# Mtor, Serine/threonine-protein kinase mTOR, Mus musculus (entries 1 to 152 of 305)

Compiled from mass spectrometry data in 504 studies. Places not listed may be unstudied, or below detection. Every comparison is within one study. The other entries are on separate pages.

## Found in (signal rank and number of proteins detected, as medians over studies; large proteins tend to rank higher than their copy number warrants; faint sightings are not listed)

- thalamus  rank 330 of 8800 (1 study)
- MH22a cells  rank 350 of 6300 (1 study)
- cortical astrocytes  rank 460 of 6500 (1 study)
- primary neurons  rank 570 of 9200 (1 study)
- NSC-34 cells  rank 520 of 6300 (1 study)
- embryo head  rank 570 of 7400 (1 study)
- Th17 cells  rank 530 of 6000 (1 study)
- ML-1 cells  rank 680 of 7000 (1 study)
- cortical neurons (Mus musculus with West Nile virus)  rank 580 of 4800 (1 study)
- leukemia stem cells  rank 670 of 6100 (2 studies, 450 to 890)
- N9 microglia  rank 790 of 6300 (1 study)
- B16-F10 cells  rank 920 of 7400 (1 study)
- glomeruli  rank 1100 of 9700 (1 study)
- forebrain  rank 960 of 7600 (1 study)
- activated CD4+ T cells  rank 790 of 4600 (2 studies, 660 to 920)
- prefrontal cortex  rank 990 of 5600 (4 studies, 350 to 1100)
- spermatocytes  rank 1200 of 7000 (1 study)
- primary myoblasts  rank 1100 of 6000 (1 study)
- lens fiber cells  rank 710 of 2300 (1 study)
- lung fibroblasts  rank 1300 of 7100 (1 study)
- podocytes  rank 1100 of 5500 (2 studies, 890 to 1400)
- C2C12 cells  rank 1200 of 6100 (2 studies, 1200 to 1300)
- late 2-cell embryo  rank 1100 of 5200 (2 studies, 1100 to 1200)
- cortical neurons  rank 1200 of 5200 (8 studies, middle half 960 to 2300)
- liver endothelial cells  rank 1100 of 4100 (1 study)
- medial prefrontal cortex  rank 830 of 2400 (1 study)
- late 1-cell embryo  rank 1200 of 5200 (2 studies, 1200 to 1300)
- MII oocytes  rank 1300 of 5200 (3 studies, 1100 to 1500)
- heart left ventricle  rank 1200 of 5000 (3 studies, 800 to 2500)
- cortico-hippocampal neurons  rank 1100 of 3800 (1 study)
- anterior presomitic mesoderm  rank 1500 of 7500 (1 study)
- somites  rank 1600 of 7500 (1 study)
- MIN6 cells  rank 1400 of 5600 (2 studies, 860 to 1800)
- testis  rank 1400 of 5900 (7 studies, 130 to 4100)
- cultured hippocampal neurons  rank 1200 of 4400 (1 study)
- cortical GFP-negative cells  rank 1300 of 4700 (1 study)
- lymph node T cells  rank 1600 of 7000 (1 study)
- corpus callosum  rank 1400 of 5100 (2 studies, 420 to 2300)
- brain  rank 1400 of 5000 (42 studies, middle half 750 to 2000)
- dentate gyrus  rank 1300 of 4700 (1 study)
- spinal cord macrophages  rank 1800 of 8400 (1 study)
- hypothalamus  rank 1500 of 6000 (7 studies, 1100 to 2400)
- striatum  rank 1500 of 5700 (7 studies, 500 to 2800)
- B cells  rank 1600 of 6800 (2 studies, 730 to 2500)
- 8-cell embryo  rank 1200 of 3900 (2 studies, 1100 to 1400)
- 4-cell embryo  rank 1200 of 3600 (2 studies)
- frontal cortex  rank 1500 of 5400 (2 studies, 260 to 2700)
- blood progenitor cells  rank 1900 of 8300 (1 study)
- B16 cells  rank 1500 of 5600 (1 study)
- posterior presomitic mesoderm  rank 1800 of 7400 (1 study)
- activated B cells  rank 1800 of 7800 (2 studies, 1400 to 2300)
- Th2 cells  rank 1800 of 7200 (2 studies, 1600 to 1900)
- retina  rank 1400 of 4500 (9 studies, middle half 1300 to 2700)
- liver sinusoidal endothelial cells  rank 1700 of 6500 (1 study)
- cortex  rank 1600 of 5400 (2 studies, 1300 to 1800)
- neural retina  rank 1700 of 6200 (2 studies, 1600 to 1800)
- gastruloids  rank 1500 of 5000 (1 study)
- neocortex  rank 1500 of 5100 (1 study)
- mixed forebrain culture  rank 1200 of 3300 (1 study)
- activated T cells  rank 1000 of 2300 (1 study)
- E0771 cells  rank 1700 of 6000 (1 study)
- hippocampus  rank 1400 of 4400 (38 studies, middle half 1000 to 2100)
- cerebral cortex  rank 1500 of 4500 (15 studies, middle half 620 to 2200)
- LM3 cells  rank 1700 of 5800 (1 study)
- kidney glomerulus  rank 2100 of 8800 (1 study)
- embryo  rank 1600 of 5400 (2 studies, 1300 to 2000)
- alveolar macrophages  rank 1400 of 4000 (1 study)
- midbrain  rank 1600 of 5100 (1 study)
- spinal cord neural stem cells  rank 1700 of 5400 (1 study)
- lens  rank 1300 of 3100 (2 studies, 840 to 1700)
- muscle  rank 1400 of 3500 (1 study)
- pericytes  rank 1700 of 5000 (1 study)
- bone marrow-derived macrophages  rank 1900 of 6300 (6 studies, 800 to 3900)
- thymus  rank 2100 of 7900 (2 studies, 970 to 3200)
- spermatogonia  rank 1800 of 5900 (2 studies, 1100 to 2500)
- nucleus accumbens  rank 1800 of 5400 (1 study)
- ventral tegmental area  rank 1400 of 3200 (1 study)
- iKras PDAC cells  rank 1800 of 5100 (1 study)
- spinal cord  rank 1800 of 5300 (2 studies, 1700 to 2000)
- head  rank 1900 of 5800 (1 study)
- MutuDC cells  rank 2000 of 6400 (1 study)
- fibroblasts  rank 2000 of 6400 (2 studies, 1900 to 2100)
- preosteoclasts  rank 1900 of 5600 (1 study)
- LLC cells  rank 1900 of 5500 (1 study)
- pancreatic islets  rank 2200 of 7200 (4 studies, 1900 to 2600)
- colon (Mus musculus with Citrobacter rodentium)  rank 1800 of 4700 (1 study)
- sperm  rank 1800 of 4600 (2 studies, 1300 to 2300)
- colon epithelium (Mus musculus with Citrobacter rodentium)  rank 2100 of 6300 (1 study)
- gastric epithelial cells  rank 1800 of 4400 (1 study)
- lung tumor  rank 1900 of 5000 (2 studies, 1600 to 2200)
- subcutaneous adipose tissue  rank 2500 of 8700 (1 study)
- distal colon  rank 2100 of 6000 (1 study)
- blastocyst  rank 1900 of 5100 (2 studies, 1800 to 2100)
- neural stem cells  rank 1700 of 4000 (3 studies, 1100 to 2100)
- hippocampal neurons  rank 2400 of 7300 (2 studies, 1800 to 2900)
- lung  rank 2200 of 6300 (14 studies, middle half 1600 to 2900)
- dorsal root ganglion  rank 2500 of 7900 (3 studies, 780 to 2800)
- 2-cell embryo  rank 1300 of 2200 (1 study)
- adipose tissue  rank 2300 of 6500 (1 study)
- spleen B cells  rank 2200 of 5900 (2 studies, 1800 to 2500)
- thoracic aorta  rank 2500 of 7900 (1 study)
- embryonic fibroblasts  rank 2300 of 6500 (17 studies, middle half 1800 to 2700)
- reticulocytes  rank 1300 of 2000 (1 study)
- AML cells  rank 2100 of 5600 (1 study)
- kidney  rank 2100 of 5800 (19 studies, middle half 1700 to 2700)
- colon  rank 2200 of 6100 (6 studies, 1100 to 4200)
- olfactory bulb  rank 1700 of 3600 (3 studies, 1500 to 2800)
- liver  rank 2100 of 5600 (58 studies, middle half 1500 to 2800)
- cerebral microvessels  rank 1400 of 2300 (1 study)
- gonadal white adipocytes  rank 2500 of 7600 (1 study)
- visceral adipose tissue  rank 2700 of 8700 (1 study)
- pancreas  rank 2400 of 7000 (3 studies, 210 to 3000)
- ileum  rank 2300 of 6100 (1 study)
- naive CD4+ T cells  rank 1900 of 4200 (2 studies)
- reprogrammed hepatocytes  rank 1800 of 3800 (1 study)
- heart  rank 2100 of 4800 (15 studies, middle half 1600 to 2700)
- cardiomyocytes  rank 2300 of 5800 (2 studies, 1700 to 2800)
- brown adipose tissue  rank 2100 of 4700 (7 studies, 390 to 2800)
- astrocytes  rank 2500 of 6800 (2 studies, 1800 to 3200)
- brainstem  rank 2100 of 5000 (2 studies, 1400 to 2900)
- Neuro-2a cells  rank 2600 of 7200 (2 studies, 2000 to 3200)
- muscle stem cells  rank 2500 of 6900 (1 study)
- activated splenocytes  rank 2200 of 5000 (1 study)
- spleen  rank 2700 of 7500 (9 studies, middle half 2100 to 3700)
- full-grown oocytes  rank 1700 of 3200 (2 studies, 1500 to 2000)
- 1-cell embryo  rank 1500 of 2500 (1 study)
- mesangial cells  rank 1800 of 3500 (1 study)
- cerebellum  rank 2400 of 5700 (8 studies, middle half 1900 to 2600)
- glomerulus  rank 2300 of 5100 (2 studies, 2000 to 2500)
- ovary  rank 2600 of 6900 (2 studies, 1100 to 4100)
- oocytes  rank 1900 of 3700 (3 studies, 1700 to 2000)
- CGR8 cells  rank 2500 of 6000 (1 study)
- spinal cord stem cell cultures  rank 2300 of 4900 (1 study)
- proximal colon  rank 2500 of 5900 (1 study)
- embryonic stem cells  rank 2400 of 5300 (18 studies, middle half 1600 to 2800)
- brain endothelial cells  rank 2300 of 4900 (4 studies, 2000 to 2800)
- blood myeloid cells  rank 2600 of 6000 (1 study)
- tenocytes  rank 2600 of 6200 (1 study)
- colon epithelial cells  rank 2500 of 5800 (4 studies, 810 to 2800)
- quadriceps muscle  rank 2200 of 4200 (2 studies, 2000 to 2300)
- CD8+ T cells  rank 2800 of 6800 (10 studies, middle half 1800 to 3500)
- neural progenitor cells  rank 2300 of 4600 (2 studies, 1500 to 3100)
- glomerular endothelial cells  rank 2100 of 4000 (1 study)
- soleus muscle  rank 2400 of 5000 (3 studies, 1600 to 2700)
- embryonic cerebral cortex  rank 2600 of 6200 (2 studies, 2300 to 3000)
- cytotoxic T cells  rank 2700 of 6600 (5 studies, 2700 to 3200)
- bone marrow pro/pre-B cells  rank 2200 of 4200 (1 study)
- paw skin  rank 2800 of 6900 (2 studies, 2100 to 3600)
- γδT17 cells  rank 2600 of 6100 (1 study)
- hepatocytes  rank 2900 of 7100 (2 studies, 1800 to 3900)
- hepatoma cells  rank 3200 of 8600 (1 study)
- marginal zone B cells  rank 2400 of 4900 (1 study)